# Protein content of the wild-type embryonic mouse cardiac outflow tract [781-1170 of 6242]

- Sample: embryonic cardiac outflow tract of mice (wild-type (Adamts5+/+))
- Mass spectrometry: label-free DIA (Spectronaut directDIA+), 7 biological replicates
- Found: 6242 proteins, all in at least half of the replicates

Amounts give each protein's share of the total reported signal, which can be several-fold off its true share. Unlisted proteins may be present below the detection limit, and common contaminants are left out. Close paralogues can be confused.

Nestin (Nes): 0.02%; Cytosol aminopeptidase (Lap3): 0.02%; Succinate--CoA ligase [GDP-forming] subunit beta, mitochondrial (Suclg2): 0.02%; Mitotic checkpoint protein BUB3 (Bub3): 0.02%; Translocon-associated protein subunit alpha (Ssr1): 0.02%; Putative hydrolase DDAH2 (Ddah2): 0.02%; Copper transport protein ATOX1 (Atox1): 0.02%; Transmembrane protein 14C (Tmem14c): 0.02%; Nuclear pore complex protein Nup93 (Nup93): 0.02%; Apoptosis inhibitor 5 (Api5): 0.02%; Protein phosphatase 1 regulatory subunit 12A (Ppp1r12a): 0.02%; MICOS complex subunit Mic26 (Apoo): 0.02%; Sorting and assembly machinery component 50 homolog (Samm50): 0.02%; Clustered mitochondria protein homolog (Cluh): 0.02%; Endoplasmic reticulum resident protein 44 (Erp44): 0.02%; Insulin-like growth factor 2 mRNA-binding protein 1 (Igf2bp1): 0.02%; Eukaryotic translation initiation factor 6 (Eif6): 0.02%; ATP-dependent RNA helicase DHX15 (Dhx15): 0.02%; Mesencephalic astrocyte-derived neurotrophic factor (Manf): 0.02%; CapZ-interacting protein (Rcsd1): 0.02%; Tumor protein D54 (Tpd52l2): 0.02%.
Ubiquitin thioesterase OTUB1 (Otub1): 0.02%; DNA replication licensing factor MCM3 (Mcm3): 0.02%; Splicing factor 3B subunit 1 (Sf3b1): 0.02%; DNA topoisomerase 2-beta (Top2b): 0.02%; Histone chaperone ASF1A (Asf1a): 0.02%; Protein canopy homolog 2 (Cnpy2): 0.02%; Nesprin-2 (Syne2): 0.02%; Calponin-3 (Cnn3): 0.02%; Peroxisomal multifunctional enzyme type 2 (Hsd17b4): 0.02%; Golgi-associated plant pathogenesis-related protein 1 (Glipr2): 0.02%; FACT complex subunit SSRP1 (Ssrp1): 0.019%; NADH dehydrogenase [ubiquinone] 1 alpha subcomplex subunit 5 (Ndufa5): 0.019%; Obscurin (Obscn): 0.019%; Aspartyl/asparaginyl beta-hydroxylase (Asph): 0.019%; Acyl-CoA-binding protein (Dbi): 0.019%; Metastasis-associated protein MTA2 (Mta2): 0.019%; Adenine phosphoribosyltransferase (Aprt): 0.019%; DNA topoisomerase 1 (Top1): 0.019%; Calsequestrin-2 (Casq2): 0.019%; Inosine-5'-monophosphate dehydrogenase 2 (Impdh2): 0.019%; Methionine adenosyltransferase 2 subunit beta (Mat2b): 0.019%.
Xin actin-binding repeat-containing protein 1 (Xirp1): 0.019%; N(G),N(G)-dimethylarginine dimethylaminohydrolase 1 (Ddah1): 0.019%; Stomatin (Stom): 0.019%; Leucine-rich PPR motif-containing protein, mitochondrial (Lrpprc): 0.019%; Xaa-Pro aminopeptidase 1 (Xpnpep1): 0.019%; Chromodomain-helicase-DNA-binding protein 4 (Chd4): 0.019%; NADH dehydrogenase [ubiquinone] iron-sulfur protein 5 (Ndufs5): 0.019%; Probable ATP-dependent RNA helicase DDX46 (Ddx46): 0.019%; S-adenosylmethionine synthase isoform type-2 (Mat2a): 0.019%; Calcyclin-binding protein (Cacybp): 0.019%; Isovaleryl-CoA dehydrogenase, mitochondrial (Ivd): 0.019%; THO complex subunit 4 (Alyref): 0.019%; Cytochrome b5 (Cyb5a): 0.019%; Cytosolic non-specific dipeptidase (Cndp2): 0.019%; Peroxidasin homolog (Pxdn): 0.019%; 26S proteasome regulatory subunit 8 (Psmc5): 0.019%; Unconventional myosin-Ib (Myo1b): 0.019%; Puromycin-sensitive aminopeptidase (Npepps): 0.019%; ATP-dependent RNA helicase DDX1 (Ddx1): 0.019%; Eukaryotic translation initiation factor 5B (Eif5b): 0.019%; Lon protease homolog, mitochondrial (Lonp1): 0.019%.
NADH-cytochrome b5 reductase 3 (Cyb5r3): 0.019%; 26S proteasome regulatory subunit 6B (Psmc4): 0.019%; Deoxyuridine 5'-triphosphate nucleotidohydrolase (Dut): 0.019%; Multifunctional protein CAD (Cad): 0.019%; COP9 signalosome complex subunit 4 (Cops4): 0.019%; Thioredoxin-related transmembrane protein 4 (Tmx4): 0.019%; Protein kinase C iota type (Prkci): 0.019%; Exportin-1 (Xpo1): 0.018%; Serine/threonine-protein phosphatase 2A activator (Ptpa): 0.018%; Nuclear mitotic apparatus protein 1 (Numa1): 0.018%; Mitochondrial import inner membrane translocase subunit Tim13 (Timm13): 0.018%; Coiled-coil-helix-coiled-coil-helix domain-containing protein 2 (Chchd2): 0.018%; Actin-related protein 2/3 complex subunit 1A (Arpc1a): 0.018%; NADH dehydrogenase [ubiquinone] 1 alpha subcomplex subunit 11 (Ndufa11): 0.018%; 26S proteasome non-ATPase regulatory subunit 8 (Psmd8): 0.018%; Serine/arginine-rich splicing factor 6 (Srsf6): 0.018%; Protein phosphatase 1 regulatory subunit 7 (Ppp1r7): 0.018%; Four and a half LIM domains protein 2 (Fhl2): 0.018%; Eukaryotic translation initiation factor 4E (Eif4e): 0.018%; Aspartate--tRNA ligase, mitochondrial (Dars2): 0.018%; EF-hand domain-containing protein D2 (Efhd2): 0.018%.
Sorting nexin-3 (Snx3): 0.018%; Nucleolar protein 56 (Nop56): 0.018%; Charged multivesicular body protein 4b (Chmp4b): 0.018%; AP-2 complex subunit mu (Ap2m1): 0.018%; GMP synthase [glutamine-hydrolyzing] (Gmps): 0.018%; Transportin-1 (Tnpo1): 0.018%; Polyadenylate-binding protein-interacting protein 1 (Paip1): 0.018%; Scaffold attachment factor B1 (Safb): 0.018%; D-ribitol-5-phosphate cytidylyltransferase (Crppa): 0.018%; Ras GTPase-activating-like protein IQGAP1 (Iqgap1): 0.018%; NADH dehydrogenase [ubiquinone] 1 beta subcomplex subunit 4 (Ndufb4): 0.018%; Dynein light chain 2, cytoplasmic (Dynll2): 0.018%; Prosaposin (Psap): 0.018%; Glutathione peroxidase 7 (Gpx7): 0.018%; RuvB-like 1 (Ruvbl1): 0.018%; FUN14 domain-containing protein 2 (Fundc2): 0.018%; Dynamin-1-like protein (Dnm1l): 0.018%; Fatty acid-binding protein, adipocyte (Fabp4): 0.018%; Small nuclear ribonucleoprotein F (Snrpf): 0.018%; RuvB-like 2 (Ruvbl2): 0.018%; Small ribosomal subunit protein uS14 (Rps29): 0.018%.
ADP-ribosylation factor-like protein 3 (Arl3): 0.018%; Phosphoglucomutase-like protein 5 (Pgm5): 0.018%; ATPase inhibitor, mitochondrial (Atp5if1): 0.018%; Eukaryotic translation initiation factor 4 gamma 3 (Eif4g3): 0.018%; Myb-binding protein 1A (Mybbp1a): 0.018%; Lamina-associated polypeptide 2, isoforms alpha/zeta (Tmpo): 0.018%; Structural maintenance of chromosomes protein 1A (Smc1a): 0.018%; Serine-threonine kinase receptor-associated protein (Strap): 0.018%; Succinate dehydrogenase cytochrome b560 subunit, mitochondrial (Sdhc): 0.018%; C-1-tetrahydrofolate synthase, cytoplasmic (Mthfd1): 0.018%; Glycylpeptide N-tetradecanoyltransferase 1 (Nmt1): 0.017%; Ribosome biogenesis protein NOP53 (Nop53): 0.017%; Cathepsin Z (Ctsz): 0.017%; Transcription factor BTF3 homolog 4 (Btf3l4): 0.017%; Caveolin-3 (Cav3): 0.017%; DBF4-type zinc finger-containing protein 2 homolog (Zdbf2): 0.017%; Transmembrane 9 superfamily member 4 (Tm9sf4): 0.017%; AP2-associated protein kinase 1 (Aak1): 0.017%; Mitochondrial import inner membrane translocase subunit TIM44 (Timm44): 0.017%; Scaffold protein ILK (Ilk): 0.017%; PAX3- and PAX7-binding protein 1 (Paxbp1): 0.017%.
Electron transfer flavoprotein-ubiquinone oxidoreductase, mitochondrial (Etfdh): 0.017%; Cytosolic purine 5'-nucleotidase (Nt5c2): 0.017%; SWI/SNF-related matrix-associated actin-dependent regulator of chromatin subfamily A member 4 (Smarca4): 0.017%; Plakophilin-2 (Pkp2): 0.017%; Delta-1-pyrroline-5-carboxylate synthase (Aldh18a1): 0.017%; Rho GTPase-activating protein 31 (Arhgap31): 0.017%; Charged multivesicular body protein 2b (Chmp2b): 0.017%; Actin-related protein 2/3 complex subunit 2 (Arpc2): 0.017%; Serine/arginine repetitive matrix protein 2 (Srrm2): 0.017%; ADP-ribosylation factor 5 (Arf5): 0.017%; Septin-2 (Septin2): 0.017%; Nebulette (Nebl): 0.017%; Receptor expression-enhancing protein 5 (Reep5): 0.017%; Poly [ADP-ribose] polymerase 1 (Parp1): 0.017%; WD40 repeat-containing protein SMU1 (Smu1): 0.017%; Cold shock domain-containing protein E1 (Csde1): 0.017%; Insulin-degrading enzyme (Ide): 0.017%; Acidic leucine-rich nuclear phosphoprotein 32 family member E (Anp32e): 0.017%; Protein CDV3 (Cdv3): 0.017%; AP-2 complex subunit sigma (Ap2s1): 0.017%; Ubiquitin-like protein NEDD8 (Nedd8): 0.017%.
Aspartyl aminopeptidase (Dnpep): 0.017%; Calpain-2 catalytic subunit (Capn2): 0.017%; 26S proteasome non-ATPase regulatory subunit 9 (Psmd9): 0.017%; Endoplasmic reticulum-Golgi intermediate compartment protein 1 (Ergic1): 0.017%; Asparagine--tRNA ligase, cytoplasmic (Nars1): 0.017%; BTB/POZ domain-containing protein KCTD12 (Kctd12): 0.017%; Cleavage stimulation factor subunit 2 (Cstf2): 0.017%; Putative RNA-binding protein Luc7-like 2 (Luc7l2): 0.017%; Elongin-B (Elob): 0.017%; NADH dehydrogenase [ubiquinone] 1 beta subcomplex subunit 10 (Ndufb10): 0.017%; Rab GDP dissociation inhibitor alpha (Gdi1): 0.017%; Nuclear transport factor 2 (Nutf2): 0.017%; 14 kDa phosphohistidine phosphatase (Phpt1): 0.016%; Enoyl-CoA delta isomerase 1, mitochondrial (Eci1): 0.016%; Nucleoprotein TPR (Tpr): 0.016%; Alpha-2-macroglobulin receptor-associated protein (Lrpap1): 0.016%; Plastin-3 (Pls3): 0.016%; Zinc finger protein 608 (Znf608): 0.016%; RNA-binding protein 8A (Rbm8a): 0.016%; Ezrin (Ezr): 0.016%; EH domain-containing protein 1 (Ehd1): 0.016%.
Prolyl 3-hydroxylase 1 (P3h1): 0.016%; Nucleolar RNA helicase 2 (Ddx21): 0.016%; Splicing factor 3A subunit 1 (Sf3a1): 0.016%; 26S proteasome non-ATPase regulatory subunit 4 (Psmd4): 0.016%; EMILIN-1 (Emilin1): 0.016%; Melanoma-associated antigen D1 (Maged1): 0.016%; BAG family molecular chaperone regulator 3 (Bag3): 0.016%; Cytoplasmic dynein 1 intermediate chain 2 (Dync1i2): 0.016%; Mitochondrial carnitine/acylcarnitine carrier protein (Slc25a20): 0.016%; DNA replication licensing factor MCM4 (Mcm4): 0.016%; NPC intracellular cholesterol transporter 2 (Npc2): 0.016%; Pyridoxal-dependent decarboxylase domain-containing protein 1 (Pdxdc1): 0.016%; MOB-like protein phocein (Mob4): 0.016%; ATP synthase F(0) complex subunit g, mitochondrial (Atp5mg): 0.016%; Procollagen-lysine,2-oxoglutarate 5-dioxygenase 2 (Plod2): 0.016%; Isocitrate dehydrogenase [NAD] subunit gamma 1, mitochondrial (Idh3g): 0.016%; 26S proteasome non-ATPase regulatory subunit 13 (Psmd13): 0.016%; NADH dehydrogenase [ubiquinone] 1 alpha subcomplex subunit 12 (Ndufa12): 0.016%; 26S proteasome non-ATPase regulatory subunit 6 (Psmd6): 0.016%; DNA replication licensing factor MCM7 (Mcm7): 0.016%; Thioredoxin reductase 1, cytoplasmic (Txnrd1): 0.016%.
Serine/threonine-protein kinase OSR1 (Oxsr1): 0.016%; Septin-11 (Septin11): 0.016%; Serine protease HTRA2, mitochondrial (Htra2): 0.016%; Replication protein A 70 kDa DNA-binding subunit (Rpa1): 0.016%; Poly(U)-binding-splicing factor PUF60 (Puf60): 0.016%; AP-2 complex subunit alpha-2 (Ap2a2): 0.016%; Testis-expressed protein 2 (Tex2): 0.016%; Delta(14)-sterol reductase LBR (Lbr): 0.016%; Dehydrogenase/reductase SDR family member 7 (Dhrs7): 0.016%; SH3 domain-binding glutamic acid-rich protein (Sh3bgr): 0.016%; Ras-related protein Ral-B (Ralb): 0.016%; Protein transport protein Sec61 subunit beta (Sec61b): 0.016%; Obscurin-like protein 1 (Obsl1): 0.016%; Translin (Tsn): 0.016%; V-type proton ATPase subunit B, brain isoform (Atp6v1b2): 0.016%; Casein kinase II subunit beta (Csnk2b): 0.016%; Purine nucleoside phosphorylase (Pnp): 0.016%; Ran GTPase-activating protein 1 (Rangap1): 0.016%; Membrane-associated progesterone receptor component 2 (Pgrmc2): 0.016%; Band 4.1-like protein 3 (Epb41l3): 0.016%; MYG1 exonuclease (Myg1): 0.016%.
Cell cycle and apoptosis regulator protein 2 (Ccar2): 0.016%; U2 small nuclear ribonucleoprotein A' (Snrpa1): 0.016%; Heat shock protein beta-2 (Hspb2): 0.016%; PALM2-AKAP2 fusion protein (Pakap): 0.016%; cAMP-regulated phosphoprotein 19 (Arpp19): 0.016%; MICOS complex subunit Mic27 (Apool): 0.016%; Histidine--tRNA ligase, cytoplasmic (Hars1): 0.016%; Deoxynucleotidyltransferase terminal-interacting protein 2 (Dnttip2): 0.016%; Signal peptidase complex catalytic subunit SEC11A (Sec11a): 0.016%; PRA1 family protein 3 (Arl6ip5): 0.016%; Coronin-1B (Coro1b): 0.015%; NADH dehydrogenase [ubiquinone] 1 alpha subcomplex subunit 9, mitochondrial (Ndufa9): 0.015%; Tight junction protein 1 (Tjp1): 0.015%; Protein S100-A10 (S100a10): 0.015%; Mitochondrial fission 1 protein (Fis1): 0.015%; MICOS complex subunit Mic19 (Chchd3): 0.015%; Serine/arginine-rich splicing factor 5 (Srsf5): 0.015%; Tryptophan--tRNA ligase, cytoplasmic (Wars1): 0.015%; eIF5-mimic protein 1 (Bzw2): 0.015%; High mobility group protein B3 (Hmgb3): 0.015%; Prolyl 4-hydroxylase subunit alpha-2 (P4ha2): 0.015%.
GTP:AMP phosphotransferase AK3, mitochondrial (Ak3): 0.015%; Syntaxin-binding protein 1 (Stxbp1): 0.015%; Proteasome subunit beta type-3 (Psmb3): 0.015%; Src substrate cortactin (Cttn): 0.015%; Transmembrane 9 superfamily member 3 (Tm9sf3): 0.015%; Adenylosuccinate synthetase isozyme 1 (Adss1): 0.015%; Tyrosine--tRNA ligase, cytoplasmic (Yars1): 0.015%; Leukotriene-B4 omega-hydroxylase 3 (Cyp4f14): 0.015%; Cytochrome c oxidase copper chaperone (Cox17): 0.015%; Large ribosomal subunit protein eL29 (Rpl29): 0.015%; Sorcin (Sri): 0.015%; V-type proton ATPase subunit d 1 (Atp6v0d1): 0.015%; Exostosin-like 3 (Extl3): 0.015%; Acyl-protein thioesterase 1 (Lypla1): 0.015%; Synaptophysin-like protein 1 (Sypl1): 0.015%; UMP-CMP kinase (Cmpk1): 0.015%; Periodic tryptophan protein 1 homolog (Pwp1): 0.015%; Aminopeptidase B (Rnpep): 0.015%; Signal recognition particle receptor subunit beta (Srprb): 0.015%; Agrin (Agrn): 0.015%; Copine-3 (Cpne3): 0.015%.
Unconventional myosin-Ic (Myo1c): 0.015%; SUMO-activating enzyme subunit 1 (Sae1): 0.015%; Very-long-chain 3-oxoacyl-CoA reductase (Hsd17b12): 0.015%; ATPase GET3 (Get3): 0.015%; Ribosomal protein eL22-like 1 (Rpl22l1): 0.015%; Cleavage and polyadenylation specificity factor subunit 6 (Cpsf6): 0.015%; Glutamine--tRNA ligase (Qars1): 0.015%; ADP-sugar pyrophosphatase (Nudt5): 0.015%; Golgi reassembly-stacking protein 2 (Gorasp2): 0.015%; S-methyl-5'-thioadenosine phosphorylase (Mtap): 0.015%; Actin-related protein 2/3 complex subunit 1B (Arpc1b): 0.015%; Isocitrate dehydrogenase [NADP] cytoplasmic (Idh1): 0.015%; Sorting nexin-2 (Snx2): 0.015%; Tyrosine-protein phosphatase non-receptor type 11 (Ptpn11): 0.015%; Ras-interacting protein 1 (Rasip1): 0.015%; RNA-binding protein FXR1 (Fxr1): 0.015%; SUMO-activating enzyme subunit 2 (Uba2): 0.015%; Amine oxidase [flavin-containing] A (Maoa): 0.015%; U2 small nuclear ribonucleoprotein B'' (Snrpb2): 0.015%; Serine/threonine-protein phosphatase PP1-alpha catalytic subunit (Ppp1ca): 0.015%; Lipoma-preferred partner homolog (Lpp): 0.015%.
Protein phosphatase 1G (Ppm1g): 0.015%; STE20/SPS1-related proline-alanine-rich protein kinase (Stk39): 0.015%; Golgi resident protein GCP60 (Acbd3): 0.015%; Tropomodulin-1 (Tmod1): 0.015%; Protein SGT1 homolog (Sugt1): 0.015%; Microfibrillar-associated protein 2 (Mfap2): 0.015%; Dephospho-CoA kinase domain-containing protein (Dcakd): 0.015%; Myelin expression factor 2 (Myef2): 0.015%; Trifunctional purine biosynthetic protein adenosine-3 (Gart): 0.015%; Dihydrofolate reductase (Dhfr): 0.015%; RNA-binding protein 14 (Rbm14): 0.015%; Serine/arginine-rich splicing factor 9 (Srsf9): 0.015%; Ubiquitin-associated protein 2-like (Ubap2l): 0.014%; Polynucleotide 5'-hydroxyl-kinase NOL9 (Nol9): 0.014%; Elongation factor G, mitochondrial (Gfm1): 0.014%; RB1-inducible coiled-coil protein 1 (Rb1cc1): 0.014%; ATP-dependent RNA helicase DDX19A (Ddx19a): 0.014%; COP9 signalosome complex subunit 8 (Cops8): 0.014%; F-actin-capping protein subunit alpha-2 (Capza2): 0.014%; Proteasome adapter and scaffold protein ECM29 (Ecpas): 0.014%; Centrosomal protein of 131 kDa (Cep131): 0.014%.
Tubulin-folding cofactor B (Tbcb): 0.014%; Rab11 family-interacting protein 1 (Rab11fip1): 0.014%; Eukaryotic peptide chain release factor subunit 1 (Etf1): 0.014%; S-adenosyl-L-methionine-dependent tRNA 4-demethylwyosine synthase TYW1 (Tyw1): 0.014%; Acyl-coenzyme A thioesterase 13 (Acot13): 0.014%; Glutathione peroxidase 1 (Gpx1): 0.014%; Brain acid soluble protein 1 (Basp1): 0.014%; Fatty acid synthase (Fasn): 0.014%; ATPase family AAA domain-containing protein 3A (Atad3a): 0.014%; 26S proteasome non-ATPase regulatory subunit 12 (Psmd12): 0.014%; Ras-related protein Rab-5C (Rab5c): 0.014%; Mitochondrial adenyl nucleotide antiporter SLC25A24 (Slc25a24): 0.014%; Importin-7 (Ipo7): 0.014%; Annexin A3 (Anxa3): 0.014%; Heterogeneous nuclear ribonucleoprotein U-like protein 1 (Hnrnpul1): 0.014%; Programmed cell death 6-interacting protein (Pdcd6ip): 0.014%; Nebulin-related-anchoring protein (Nrap): 0.014%; Coatomer subunit zeta-1 (Copz1): 0.014%; Cytochrome c oxidase subunit 1 (Mtco1): 0.014%; Flap endonuclease 1 (Fen1): 0.014%; COP9 signalosome complex subunit 5 (Cops5): 0.014%.
Signal peptidase complex subunit 3 (Spcs3): 0.014%; Peroxiredoxin-5, mitochondrial (Prdx5): 0.014%; Vesicle-fusing ATPase (Nsf): 0.014%; Adapter molecule crk (Crk): 0.014%; Eukaryotic translation initiation factor 3 subunit F (Eif3f): 0.014%; Perilipin-3 (Plin3): 0.014%; Small nuclear ribonucleoprotein Sm D1 (Snrpd1): 0.014%; Adenylosuccinate synthetase isozyme 2 (Adss2): 0.014%; Junction plakoglobin (Jup): 0.014%; 26S proteasome non-ATPase regulatory subunit 14 (Psmd14): 0.014%; Lamin-B2 (Lmnb2): 0.014%; 26S proteasome non-ATPase regulatory subunit 5 (Psmd5): 0.014%; Poly [ADP-ribose] polymerase tankyrase-1 (Tnks): 0.014%; Translation machinery-associated protein 7 (Tma7): 0.014%; Unconventional myosin-XVIIIa (Myo18a): 0.014%; AP-2 complex subunit beta (Ap2b1): 0.014%; UV excision repair protein RAD23 homolog B (Rad23b): 0.014%; Quinone oxidoreductase-like protein 1 (Cryzl1): 0.014%; Molybdopterin synthase sulfur carrier subunit (Mocs2): 0.014%; NADH dehydrogenase [ubiquinone] iron-sulfur protein 7, mitochondrial (Ndufs7): 0.013%; Phenylalanine--tRNA ligase beta subunit (Farsb): 0.013%.
Arf-GAP with coiled-coil, ANK repeat and PH domain-containing protein 2 (Acap2): 0.013%; Carbonic anhydrase 2 (Ca2): 0.013%; Ubiquitin-conjugating enzyme E2 K (Ube2k): 0.013%; Eukaryotic translation initiation factor 5 (Eif5): 0.013%; Estradiol 17-beta-dehydrogenase 11 (Hsd17b11): 0.013%; RNA-splicing ligase RtcB homolog (Rtcb): 0.013%; Striatin (Strn): 0.013%; Prefoldin subunit 6 (Pfdn6): 0.013%; Dynein light chain roadblock-type 1 (Dynlrb1): 0.013%; E3 ubiquitin-protein ligase UBR4 (Ubr4): 0.013%; Phosphoribosylformylglycinamidine synthase (Pfas): 0.013%; Complex I assembly factor ACAD9, mitochondrial (Acad9): 0.013%; Serrate RNA effector molecule homolog (Srrt): 0.013%; Mitochondrial import receptor subunit TOM34 (Tomm34): 0.013%; Annexin A7 (Anxa7): 0.013%; Mitochondrial-processing peptidase subunit alpha (Pmpca): 0.013%; Lysosome membrane protein 2 (Scarb2): 0.013%; NAD(P)H-hydrate epimerase (Naxe): 0.013%; Collagen alpha-2(VI) chain (Col6a2): 0.013%; Protein PBDC1 (Pbdc1): 0.013%; Ras-related protein Rap-2a (Rap2a): 0.013%.
F-box and leucine-rich protein 22 (Fbxl22): 0.013%; Polyadenylate-binding protein 2 (Pabpn1): 0.013%; Regulator of nonsense transcripts 1 (Upf1): 0.013%; Mitochondrial carrier homolog 1 (Mtch1): 0.013%; F-box DNA helicase 1 (Fbh1): 0.013%; ATP-citrate synthase (Acly): 0.013%; Polypyrimidine tract-binding protein 2 (Ptbp2): 0.013%; Very-long-chain enoyl-CoA reductase (Tecr): 0.013%; Ubiquitin carboxyl-terminal hydrolase 15 (Usp15): 0.013%; NADH-ubiquinone oxidoreductase chain 4 (Mtnd4): 0.013%; Rab11 family-interacting protein 5 (Rab11fip5): 0.013%; Filamin A-interacting protein 1-like (Filip1l): 0.013%; Hexokinase-2 (Hk2): 0.013%; Transformer-2 protein homolog beta (Tra2b): 0.013%; Kalirin (Kalrn): 0.013%; Eukaryotic peptide chain release factor GTP-binding subunit ERF3A (Gspt1): 0.013%; Protein ERGIC-53 (Lman1): 0.013%; Phosphoenolpyruvate carboxykinase [GTP], mitochondrial (Pck2): 0.013%; Monocarboxylate transporter 4 (Slc16a3): 0.013%; Ras-related C3 botulinum toxin substrate 1 (Rac1): 0.013%; Pre-mRNA-processing-splicing factor 8 (Prpf8): 0.013%.
Myosin-14 (Myh14): 0.013%; Nucleolar transcription factor 1 (Ubtf): 0.013%; Structural maintenance of chromosomes protein 2 (Smc2): 0.013%; Thioredoxin-related transmembrane protein 1 (Tmx1): 0.013%; Jupiter microtubule associated homolog 1 (Jpt1): 0.013%; Proliferation marker protein Ki-67 (Mki67): 0.013%; Dynactin subunit 2 (Dctn2): 0.013%; Cystatin-B (Cstb): 0.013%; Clathrin interactor 1 (Clint1): 0.013%; Calponin-2 (Cnn2): 0.013%; Mitogen-activated protein kinase 3 (Mapk3): 0.013%; Rho guanine nucleotide exchange factor 12 (Arhgef12): 0.013%.